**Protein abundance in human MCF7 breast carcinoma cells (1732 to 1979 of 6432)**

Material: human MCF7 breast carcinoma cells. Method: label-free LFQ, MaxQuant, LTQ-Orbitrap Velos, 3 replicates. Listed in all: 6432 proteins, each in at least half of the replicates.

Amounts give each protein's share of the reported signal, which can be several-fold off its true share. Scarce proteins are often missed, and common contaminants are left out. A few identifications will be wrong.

| rank | symbol | accession | description | share (ppm) | detected in |
| --- | --- | --- | --- | --- | --- |
| 1732 | EIF2B2 | P49770 | Translation initiation factor eIF2B subunit beta | 120 | 3/3 |
| 1733 | NUDT1 | P36639 | Oxidized purine nucleoside triphosphate hydrolase | 120 | 3/3 |
| 1734 | SF3B5 | Q9BWJ5 | Splicing factor 3B subunit 5 | 120 | 3/3 |
| 1735 | PUS1 | Q9Y606 | Pseudouridylate synthase 1 homolog | 120 | 3/3 |
| 1736 | BRIP1 | Q9BX63 | Fanconi anemia group J protein | 120 | 3/3 |
| 1737 | CMAS | Q8NFW8 | N-acylneuraminate cytidylyltransferase | 120 | 3/3 |
| 1738 | NOL9 | Q5SY16 | Polynucleotide 5'-hydroxyl-kinase NOL9 | 120 | 3/3 |
| 1739 | CPT2 | P23786 | Carnitine O-palmitoyltransferase 2, mitochondrial | 120 | 3/3 |
| 1740 | TARS2 | Q9BW92 | Threonine--tRNA ligase, mitochondrial | 120 | 3/3 |
| 1741 | LCP1 | P13796 | Plastin-2 | 120 | 3/3 |
| 1742 | B3KWT6 | B3KWT6 | cDNA FLJ43800 fis, clone TESTI4000349, highly similar to E3 ubiquitin-protein ligase HECTD1 | 120 | 3/3 |
| 1743 | SNX3 | O60493 | Sorting nexin-3 | 120 | 3/3 |
| 1744 | LAD1 | O00515 | Ladinin-1 | 120 | 3/3 |
| 1745 | GBF1 | Q92538 | Golgi-specific brefeldin A-resistance guanine nucleotide exchange factor 1 | 120 | 3/3 |
| 1746 | VPS28 | Q9UK41 | Vacuolar protein sorting-associated protein 28 homolog | 120 | 3/3 |
| 1747 | PDPK1/PDPK2P | O15530 | 3-phosphoinositide-dependent protein kinase 1 | 120 | 3/3 |
| 1748 | PTPN1 | P18031 | Tyrosine-protein phosphatase non-receptor type 1 | 120 | 3/3 |
| 1749 | WARS2 | Q9UGM6 | Tryptophan--tRNA ligase, mitochondrial | 120 | 3/3 |
| 1750 | PIN4 | Q9Y237 | Peptidyl-prolyl cis-trans isomerase NIMA-interacting 4 | 120 | 3/3 |
| 1751 | OS9 | Q13438 | Protein OS-9 | 120 | 3/3 |
| 1752 | TOR1AIP2 | Q8NFQ8 | Torsin-1A-interacting protein 2 | 120 | 3/3 |
| 1753 | CDH1 | P12830 | Cadherin-1 | 120 | 3/3 |
| 1754 | ERCC2 | P18074 | General transcription and DNA repair factor IIH helicase subunit XPD | 120 | 3/3 |
| 1755 | CELF1 | Q92879 | CUGBP Elav-like family member 1 | 120 | 3/3 |
| 1756 | IVNS1ABP | Q9Y6Y0 | Influenza virus NS1A-binding protein | 120 | 3/3 |
| 1757 | LTN1 | O94822 | E3 ubiquitin-protein ligase listerin | 120 | 3/3 |
| 1758 | GALNT7 | Q86SF2 | N-acetylgalactosaminyltransferase 7 | 120 | 3/3 |
| 1759 | ARRDC1 | Q8N5I2 | Arrestin domain-containing protein 1 | 120 | 2/3 |
| 1760 | AHCYL1 | O43865 | S-adenosylhomocysteine hydrolase-like protein 1 | 120 | 3/3 |
| 1761 | ELAC2 | Q9BQ52 | Zinc phosphodiesterase ELAC protein 2 | 120 | 3/3 |
| 1762 | CTNND1 | O60716 | Catenin delta-1 | 120 | 3/3 |
| 1763 | SKIC3 | Q6PGP7 | Superkiller complex protein 3 | 120 | 3/3 |
| 1764 | GPX4 | P36969 | Phospholipid hydroperoxide glutathione peroxidase GPX4 | 120 | 3/3 |
| 1765 | PHF6 | Q8IWS0 | PHD finger protein 6 | 120 | 3/3 |
| 1766 | ATRX | P46100 | Transcriptional regulator ATRX | 120 | 3/3 |
| 1767 | TBC1D15 | Q8TC07 | TBC1 domain family member 15 | 120 | 3/3 |
| 1768 | ANXA7 | P20073 | Annexin A7 | 120 | 3/3 |
| 1769 | TOP1MT | Q969P6 | DNA topoisomerase I, mitochondrial | 120 | 2/3 |
| 1770 | LNPEP | Q9UIQ6 | Leucyl-cystinyl aminopeptidase | 120 | 3/3 |
| 1771 | MRPS30 | Q9NP92 | Large ribosomal subunit protein mL65 | 120 | 3/3 |
| 1772 | CCNB1 | P14635 | G2/mitotic-specific cyclin-B1 | 120 | 3/3 |
| 1773 | DYNLRB1 | Q9NP97 | Dynein light chain roadblock-type 1 | 120 | 3/3 |
| 1774 | SPICE1 | Q8N0Z3 | Spindle and centriole-associated protein 1 | 120 | 2/3 |
| 1775 | RAB3D | O95716 | Ras-related protein Rab-3D | 120 | 3/3 |
| 1776 | DOP1B | Q9Y3R5 | Protein DOP1B | 120 | 3/3 |
| 1777 | EPS8L2 | Q9H6S3 | Epidermal growth factor receptor kinase substrate 8-like protein 2 | 120 | 3/3 |
| 1778 | UTP3 | Q9NQZ2 | Something about silencing protein 10 | 120 | 3/3 |
| 1779 | NUP37 | Q8NFH4 | Nucleoporin Nup37 | 120 | 3/3 |
| 1780 | SQOR | Q9Y6N5 | Sulfide:quinone oxidoreductase, mitochondrial | 120 | 3/3 |
| 1781 | RAB8A | P61006 | Ras-related protein Rab-8A | 120 | 3/3 |
| 1782 | LAMB1 | P07942 | Laminin subunit beta-1 | 120 | 3/3 |
| 1783 | GNPDA1 | P46926 | Glucosamine-6-phosphate deaminase 1 | 120 | 3/3 |
| 1784 | MACROH2A2 | Q9P0M6 | Core histone macro-H2A.2 | 120 | 3/3 |
| 1785 | DNAJC11 | Q9NVH1 | DnaJ homolog subfamily C member 11 | 120 | 3/3 |
| 1786 | MRPL3 | P09001 | Large ribosomal subunit protein uL3m | 120 | 3/3 |
| 1787 | EPS15L1 | Q9UBC2 | Epidermal growth factor receptor substrate 15-like 1 | 120 | 3/3 |
| 1788 | EIF4E | P06730 | Eukaryotic translation initiation factor 4E | 120 | 3/3 |
| 1789 | RUFY1 | Q96T51 | RUN and FYVE domain-containing protein 1 | 120 | 3/3 |
| 1790 | SORT1 | Q99523 | Sortilin | 120 | 3/3 |
| 1791 | TSG101 | Q99816 | Tumor susceptibility gene 101 protein | 120 | 3/3 |
| 1792 | MRPS7 | Q9Y2R9 | Small ribosomal subunit protein uS7m | 120 | 3/3 |
| 1793 | NUCB1 | Q02818 | Nucleobindin-1 | 120 | 3/3 |
| 1794 | DENR | O43583 | Density-regulated protein | 120 | 3/3 |
| 1795 | TRPS1 | Q9UHF7 | Zinc finger transcription factor Trps1 | 120 | 3/3 |
| 1796 | MPHOSPH10 | O00566 | U3 small nucleolar ribonucleoprotein protein MPP10 | 120 | 3/3 |
| 1797 | EEFSEC | P57772 | Selenocysteine-specific elongation factor | 120 | 3/3 |
| 1798 | EEF1E1 | O43324 | Eukaryotic translation elongation factor 1 epsilon-1 | 120 | 3/3 |
| 1799 | NAPG | Q99747 | Gamma-soluble NSF attachment protein | 120 | 3/3 |
| 1800 | VPS33B | Q9H267 | Vacuolar protein sorting-associated protein 33B | 120 | 3/3 |
| 1801 | FUT8 | Q9BYC5 | Alpha-(1,6)-fucosyltransferase | 120 | 3/3 |
| 1802 | CTBP1 | Q13363 | C-terminal-binding protein 1 | 120 | 3/3 |
| 1803 | GAK | O14976 | Cyclin-G-associated kinase | 120 | 3/3 |
| 1804 | OSBPL11 | Q9BXB4 | Oxysterol-binding protein-related protein 11 | 120 | 3/3 |
| 1805 | TBCB | Q99426 | Tubulin-folding cofactor B | 120 | 3/3 |
| 1806 | LANCL1 | O43813 | Glutathione S-transferase LANCL1 | 120 | 3/3 |
| 1807 | HEXA | P06865 | Beta-hexosaminidase subunit alpha | 120 | 3/3 |
| 1808 | EIF2D | P41214 | Eukaryotic translation initiation factor 2D | 120 | 3/3 |
| 1809 | CWC27 | Q6UX04 | Spliceosome-associated protein CWC27 homolog | 120 | 3/3 |
| 1810 | CPNE1 | Q99829 | Copine-1 | 120 | 3/3 |
| 1811 | GBE1 | Q04446 | 1,4-alpha-glucan-branching enzyme | 120 | 3/3 |
| 1812 | XPNPEP1 | Q9NQW7 | Xaa-Pro aminopeptidase 1 | 120 | 3/3 |
| 1813 | DCPS | Q96C86 | m7GpppX diphosphatase | 120 | 3/3 |
| 1814 | NCOA5 | Q9HCD5 | Nuclear receptor coactivator 5 | 120 | 3/3 |
| 1815 | COG6 | Q9Y2V7 | Conserved oligomeric Golgi complex subunit 6 | 120 | 3/3 |
| 1816 | UBXN7 | O94888 | UBX domain-containing protein 7 | 120 | 3/3 |
| 1817 | PPID | Q08752 | Peptidyl-prolyl cis-trans isomerase D | 120 | 3/3 |
| 1818 | SPTLC1 | O15269 | Serine palmitoyltransferase 1 | 120 | 3/3 |
| 1819 | CDK2 | P24941 | Cyclin-dependent kinase 2 | 120 | 3/3 |
| 1820 | CHD1 | O14646 | Chromodomain-helicase-DNA-binding protein 1 | 120 | 3/3 |
| 1821 | GEMIN4 | Q8WUM5 | Gem (Nuclear organelle) associated protein 4 | 120 | 3/3 |
| 1822 | EIF2B3 | Q9NR50 | Translation initiation factor eIF2B subunit gamma | 120 | 3/3 |
| 1823 | GNAI3 | P08754 | Guanine nucleotide-binding protein G(i) subunit alpha-3 | 120 | 3/3 |
| 1824 | PAF1 | Q8N7H5 | RNA polymerase II-associated factor 1 homolog | 120 | 3/3 |
| 1825 | HMCES | Q96FZ2 | Abasic site processing protein HMCES | 120 | 3/3 |
| 1826 | UFM1 | P61960 | Ubiquitin-fold modifier 1 | 120 | 3/3 |
| 1827 | ABCF3 | Q9NUQ8 | ATP-binding cassette sub-family F member 3 | 120 | 3/3 |
| 1828 | RASA1 | P20936 | Ras GTPase-activating protein 1 | 120 | 3/3 |
| 1829 | ATP5MK | Q96IX5 | ATP synthase F(0) complex subunit k, mitochondrial | 120 | 3/3 |
| 1830 | BRAT1 | Q6PJG6 | Integrator complex assembly factor BRAT1 | 120 | 3/3 |
| 1831 | AIMP2 | Q13155 | Aminoacyl tRNA synthase complex-interacting multifunctional protein 2 | 120 | 3/3 |
| 1832 | ERLIN1 | O75477 | Erlin-1 | 120 | 3/3 |
| 1833 | ADPGK | Q9BRR6 | ADP-dependent glucokinase | 120 | 3/3 |
| 1834 | UBE2K | P61086 | Ubiquitin-conjugating enzyme E2 K | 120 | 3/3 |
| 1835 | PRIM1 | P49642 | DNA primase small subunit | 120 | 3/3 |
| 1836 | NOL11 | Q9H8H0 | Nucleolar protein 11 | 110 | 3/3 |
| 1837 | DCXR | Q7Z4W1 | L-xylulose reductase | 110 | 3/3 |
| 1838 | PDHA1 | P08559 | Pyruvate dehydrogenase E1 component subunit alpha, somatic form, mitochondrial | 110 | 3/3 |
| 1839 | ARMC9 | Q7Z3E5 | LisH domain-containing protein ARMC9 | 110 | 3/3 |
| 1840 | HSBP1 | O75506 | Heat shock factor-binding protein 1 | 110 | 3/3 |
| 1841 | DAAP-21F2.8-002 | B3KTT5 | cDNA FLJ38698 fis, clone KIDNE2002015, highly similar to HEAT SHOCK 70 kDa PROTEIN 1 | 110 | 2/3 |
| 1842 | BAG2 | O95816 | BAG family molecular chaperone regulator 2 | 110 | 3/3 |
| 1843 | MRPS34 | P82930 | Small ribosomal subunit protein mS34 | 110 | 3/3 |
| 1844 | ATP6V0A1 | Q93050 | V-type proton ATPase 116 kDa subunit a 1 | 110 | 3/3 |
| 1845 | RNF114 | Q9Y508 | E3 ubiquitin-protein ligase RNF114 | 110 | 3/3 |
| 1846 | POLR3B | Q9NW08 | DNA-directed RNA polymerase III subunit RPC2 | 110 | 3/3 |
| 1847 | AK6 | Q9Y3D8 | Adenylate kinase isoenzyme 6 | 110 | 3/3 |
| 1848 | MRPS18B | Q9Y676 | Small ribosomal subunit protein mS40 | 110 | 3/3 |
| 1849 | RBM12B | Q8IXT5 | RNA-binding protein 12B | 110 | 3/3 |
| 1850 | DCUN1D1 | Q96GG9 | DCN1-like protein 1 | 110 | 3/3 |
| 1851 | COX7A2L | O14548 | Cytochrome c oxidase subunit 7A2-like, mitochondrial | 110 | 3/3 |
| 1852 | STX16 | O14662 | Syntaxin-16 | 110 | 3/3 |
| 1853 | FKBP11 | Q9NYL4 | Peptidyl-prolyl cis-trans isomerase FKBP11 | 110 | 3/3 |
| 1854 | ACSL4 | O60488 | Long-chain-fatty-acid--CoA ligase 4 | 110 | 3/3 |
| 1855 | NEDD8 | Q15843 | Ubiquitin-like protein NEDD8 | 110 | 3/3 |
| 1856 | COX7A2 | P14406 | Cytochrome c oxidase subunit 7A2, mitochondrial | 110 | 3/3 |
| 1857 | GTPBP10 | A4D1E9 | GTP-binding protein 10 | 110 | 3/3 |
| 1858 | MYCBP | Q99417 | c-Myc-binding protein | 110 | 3/3 |
| 1859 | DNAJB11 | Q9UBS4 | DnaJ homolog subfamily B member 11 | 110 | 3/3 |
| 1860 | MRPL41 | Q8IXM3 | Large ribosomal subunit protein mL41 | 110 | 3/3 |
| 1861 | TFAM | Q00059 | Transcription factor A, mitochondrial | 110 | 3/3 |
| 1862 | SDF2L1 | Q9HCN8 | Stromal cell-derived factor 2-like protein 1 | 110 | 3/3 |
| 1863 | DHCR7 | Q9UBM7 | 7-dehydrocholesterol reductase | 110 | 3/3 |
| 1864 | NCSTN | Q92542 | Nicastrin | 110 | 3/3 |
| 1865 | SEC24B | O95487 | Protein transport protein Sec24B | 110 | 3/3 |
| 1866 | MGST1 | P10620 | Microsomal glutathione S-transferase 1 | 110 | 3/3 |
| 1867 | UPF2 | Q9HAU5 | Regulator of nonsense transcripts 2 | 110 | 3/3 |
| 1868 | UQCRB | P14927 | Cytochrome b-c1 complex subunit 7 | 110 | 3/3 |
| 1869 | INTS1 | Q8N201 | Integrator complex subunit 1 | 110 | 3/3 |
| 1870 | ASAH1 | Q13510 | Acid ceramidase | 110 | 3/3 |
| 1871 | BPNT1 | O95861 | 3'(2'),5'-bisphosphate nucleotidase 1 | 110 | 3/3 |
| 1872 | ERMP1 | Q7Z2K6 | Endoplasmic reticulum metallopeptidase 1 | 110 | 3/3 |
| 1873 | GATD3 | P0DPI2 | Glutamine amidotransferase-like class 1 domain-containing protein 3, mitochondrial | 110 | 3/3 |
| 1874 | SDF4 | Q9BRK5 | 45 kDa calcium-binding protein | 110 | 3/3 |
| 1875 | MOB4 | Q9Y3A3 | MOB-like protein phocein | 110 | 3/3 |
| 1876 | UQCRH | P07919 | Cytochrome b-c1 complex subunit 6, mitochondrial | 110 | 2/3 |
| 1877 | STAM2 | O75886 | Signal transducing adapter molecule 2 | 110 | 3/3 |
| 1878 | MRPL13 | Q9BYD1 | Large ribosomal subunit protein uL13m | 110 | 3/3 |
| 1879 | BPNT2 | Q9NX62 | Golgi-resident adenosine 3',5'-bisphosphate 3'-phosphatase | 110 | 3/3 |
| 1880 | MRPL17 | Q9NRX2 | Large ribosomal subunit protein bL17m | 110 | 3/3 |
| 1881 | TPBG | Q13641 | Trophoblast glycoprotein | 110 | 3/3 |
| 1882 | PTPN23 | Q9H3S7 | Tyrosine-protein phosphatase non-receptor type 23 | 110 | 3/3 |
| 1883 | NCAPH | Q15003 | Condensin complex subunit 2 | 110 | 3/3 |
| 1884 | EMC4 | Q5J8M3 | ER membrane protein complex subunit 4 | 110 | 3/3 |
| 1885 | UROD | P06132 | Uroporphyrinogen decarboxylase | 110 | 3/3 |
| 1886 | CRNKL1 | Q9BZJ0 | Crooked neck-like protein 1 | 110 | 3/3 |
| 1887 | ELP2 | Q6IA86 | Elongator complex protein 2 | 110 | 3/3 |
| 1888 | THUMPD1 | Q9NXG2 | THUMP domain-containing protein 1 | 110 | 3/3 |
| 1889 | BAG5 | Q9UL15 | BAG family molecular chaperone regulator 5 | 110 | 3/3 |
| 1890 | FKBP8 | Q14318 | Peptidyl-prolyl cis-trans isomerase FKBP8 | 110 | 3/3 |
| 1891 | SRA1 | Q9HD15 | Steroid receptor RNA activator 1 | 110 | 3/3 |
| 1892 | TK1 | P04183 | Thymidine kinase, cytosolic | 110 | 3/3 |
| 1893 | TRIP13 | Q15645 | Pachytene checkpoint protein 2 homolog | 110 | 3/3 |
| 1894 | PLBD1 | Q6P4A8 | Phospholipase B-like 1 | 110 | 3/3 |
| 1895 | NOL10 | Q9BSC4 | Nucleolar protein 10 | 110 | 3/3 |
| 1896 | VASP | P50552 | Vasodilator-stimulated phosphoprotein | 110 | 3/3 |
| 1897 | MAP7 | Q14244 | Ensconsin | 110 | 3/3 |
| 1898 | VANGL1 | Q8TAA9 | Vang-like protein 1 | 110 | 3/3 |
| 1899 | POLD1 | P28340 | DNA polymerase delta catalytic subunit | 110 | 3/3 |
| 1900 | XPO7 | Q9UIA9 | Exportin-7 | 110 | 3/3 |
| 1901 | GOLGA4 | Q13439 | Golgin subfamily A member 4 | 110 | 3/3 |
| 1902 | PSMD4 | P55036 | 26S proteasome non-ATPase regulatory subunit 4 | 110 | 3/3 |
| 1903 | TIGAR | Q9NQ88 | Fructose-2,6-bisphosphatase TIGAR | 110 | 3/3 |
| 1904 | FLOT2 | Q14254 | Flotillin-2 | 110 | 3/3 |
| 1905 | ABI1 | Q8IZP0 | Abl interactor 1 | 110 | 3/3 |
| 1906 | OGA | O60502 | Protein O-GlcNAcase | 110 | 3/3 |
| 1907 | NDUFB1 | O75438 | NADH dehydrogenase [ubiquinone] 1 beta subcomplex subunit 1 | 110 | 3/3 |
| 1908 | EIF3K | Q9UBQ5 | Eukaryotic translation initiation factor 3 subunit K | 110 | 3/3 |
| 1909 | TCOF1 | Q13428 | Treacle protein | 110 | 3/3 |
| 1910 | ITGB1 | P05556 | Integrin beta-1 | 110 | 3/3 |
| 1911 | SRP9 | P49458 | Signal recognition particle 9 kDa protein | 110 | 3/3 |
| 1912 | CRELD2 | Q6UXH1 | Protein disulfide isomerase CRELD2 | 110 | 3/3 |
| 1913 | SYPL1 | Q16563 | Synaptophysin-like protein 1 | 110 | 3/3 |
| 1914 | MRPS16 | Q9Y3D3 | Small ribosomal subunit protein bS16m | 110 | 3/3 |
| 1915 | DCAF1 | Q9Y4B6 | DDB1- and CUL4-associated factor 1 | 110 | 3/3 |
| 1916 | SAAL1 | Q96ER3 | Protein SAAL1 | 110 | 3/3 |
| 1917 | HELLS | Q9NRZ9 | Lymphoid-specific helicase | 110 | 3/3 |
| 1918 | TMED8 | Q6PL24 | Protein TMED8 | 110 | 3/3 |
| 1919 | CMTR1 | Q8N1G2 | Cap-specific mRNA (nucleoside-2'-O-)-methyltransferase 1 | 110 | 3/3 |
| 1920 | PFN2 | P35080 | Profilin-2 | 110 | 3/3 |
| 1921 | DOCK6 | Q96HP0 | Dedicator of cytokinesis protein 6 | 110 | 3/3 |
| 1922 | SPTLC2 | O15270 | Serine palmitoyltransferase 2 | 110 | 3/3 |
| 1923 | PYCR3 | Q53H96 | Pyrroline-5-carboxylate reductase 3 | 110 | 3/3 |
| 1924 | RCOR1 | Q9UKL0 | REST corepressor 1 | 110 | 3/3 |
| 1925 | NEDD4 | P46934 | E3 ubiquitin-protein ligase NEDD4 | 110 | 3/3 |
| 1926 | ABRACL | Q9P1F3 | Costars family protein ABRACL | 110 | 3/3 |
| 1927 | ACOT9 | Q9Y305 | Acyl-coenzyme A thioesterase 9, mitochondrial | 110 | 3/3 |
| 1928 | TAF6 | P49848 | Transcription initiation factor TFIID subunit 6 | 110 | 3/3 |
| 1929 | PUS7 | Q96PZ0 | Pseudouridylate synthase 7 homolog | 110 | 3/3 |
| 1930 | ZC3H18 | Q86VM9 | Zinc finger CCCH domain-containing protein 18 | 110 | 3/3 |
| 1931 | UBE4B | O95155 | Ubiquitin conjugation factor E4 B | 110 | 3/3 |
| 1932 | CUL4A | Q13619 | Cullin-4A | 110 | 3/3 |
| 1933 | CGN | Q9P2M7 | Cingulin | 110 | 3/3 |
| 1934 | PRMT6 | Q96LA8 | Protein arginine N-methyltransferase 6 | 110 | 3/3 |
| 1935 | GET4 | Q7L5D6 | Golgi to ER traffic protein 4 homolog | 110 | 3/3 |
| 1936 | OSTF1 | Q92882 | Osteoclast-stimulating factor 1 | 110 | 3/3 |
| 1937 | USP11 | P51784 | Ubiquitin carboxyl-terminal hydrolase 11 | 110 | 3/3 |
| 1938 | POLR1A | O95602 | DNA-directed RNA polymerase I subunit RPA1 | 110 | 3/3 |
| 1939 | PXN | P49023 | Paxillin | 110 | 3/3 |
| 1940 | RBM10 | P98175 | RNA-binding protein 10 | 110 | 3/3 |
| 1941 | MNAT1 | P51948 | CDK-activating kinase assembly factor MAT1 | 110 | 3/3 |
| 1942 | TSFM | P43897 | Elongation factor Ts, mitochondrial | 110 | 3/3 |
| 1943 | BCS1L | Q9Y276 | Mitochondrial chaperone BCS1 | 110 | 3/3 |
| 1944 | PPWD1 | Q96BP3 | Peptidylprolyl isomerase domain and WD repeat-containing protein 1 | 110 | 3/3 |
| 1945 | TCF25 | Q9BQ70 | Ribosome quality control complex subunit TCF25 | 110 | 3/3 |
| 1946 | EXOSC3 | Q9NQT5 | Exosome complex component RRP40 | 110 | 3/3 |
| 1947 | ELF2 | Q15723 | ETS-related transcription factor Elf-2 | 110 | 2/3 |
| 1948 | UFD1 | Q92890 | Ubiquitin recognition factor in ER-associated degradation protein 1 | 110 | 3/3 |
| 1949 | CDC26 | Q8NHZ8 | Anaphase-promoting complex subunit CDC26 | 110 | 2/3 |
| 1950 | POGZ | Q7Z3K3 | Pogo transposable element with ZNF domain | 110 | 3/3 |
| 1951 | NMT1 | P30419 | Glycylpeptide N-tetradecanoyltransferase 1 | 110 | 3/3 |
| 1952 | TRIP12 | Q14669 | E3 ubiquitin-protein ligase TRIP12 | 110 | 3/3 |
| 1953 | DHPS | P49366 | Deoxyhypusine synthase | 100 | 3/3 |
| 1954 | SRSF10 | O75494 | Serine/arginine-rich splicing factor 10 | 100 | 3/3 |
| 1955 | ATP6AP1 | Q15904 | V-type proton ATPase subunit S1 | 100 | 3/3 |
| 1956 | STAT3 | P40763 | Signal transducer and activator of transcription 3 | 100 | 3/3 |
| 1957 | SMPD4 | Q9NXE4 | Sphingomyelin phosphodiesterase 4 | 100 | 3/3 |
| 1958 | CORO1C | Q9ULV4 | Coronin-1C | 100 | 3/3 |
| 1959 | NPLOC4 | Q8TAT6 | Nuclear protein localization protein 4 homolog | 100 | 3/3 |
| 1960 | ATP6AP2 | O75787 | Renin receptor | 100 | 3/3 |
| 1961 | MRPL42 | Q9Y6G3 | Large ribosomal subunit protein mL42 | 100 | 3/3 |
| 1962 | KIF23 | Q02241 | Kinesin-like protein KIF23 | 100 | 3/3 |
| 1963 | GTF2H2C | Q6P1K8 | General transcription factor IIH subunit 2-like protein | 100 | 3/3 |
| 1964 | ACSF2 | Q96CM8 | Medium-chain acyl-CoA ligase ACSF2, mitochondrial | 100 | 3/3 |
| 1965 | TOR3A | Q9H497 | Torsin-3A | 100 | 3/3 |
| 1966 | PRIM2 | P49643 | DNA primase large subunit | 100 | 3/3 |
| 1967 | UFSP2 | Q9NUQ7 | Ufm1-specific protease 2 | 100 | 3/3 |
| 1968 | TRNT1 | Q96Q11 | CCA tRNA nucleotidyltransferase 1, mitochondrial | 100 | 3/3 |
| 1969 | SAMHD1 | Q9Y3Z3 | Deoxynucleoside triphosphate triphosphohydrolase SAMHD1 | 100 | 3/3 |
| 1970 | ATP1B1 | P05026 | Sodium/potassium-transporting ATPase subunit beta-1 | 100 | 3/3 |
| 1971 | PAFAH1B1 | P43034 | Platelet-activating factor acetylhydrolase IB subunit beta | 100 | 3/3 |
| 1972 | UBLCP1 | Q8WVY7 | Ubiquitin-like domain-containing CTD phosphatase 1 | 100 | 3/3 |
| 1973 | STXBP3 | O00186 | Syntaxin-binding protein 3 | 100 | 3/3 |
| 1974 | UFC1 | Q9Y3C8 | Ubiquitin-fold modifier-conjugating enzyme 1 | 100 | 3/3 |
| 1975 | ATPAF1 | Q5TC12 | ATP synthase mitochondrial F1 complex assembly factor 1 | 100 | 3/3 |
| 1976 | GREB1 | Q4ZG55 | Protein GREB1 | 100 | 3/3 |
| 1977 | ARHGAP17 | Q68EM7 | Rho GTPase-activating protein 17 | 100 | 3/3 |
| 1978 | SELENBP1 | Q13228 | Methanethiol oxidase | 100 | 3/3 |
| 1979 | PRMT7 | Q9NVM4 | Protein arginine N-methyltransferase 7 | 100 | 3/3 |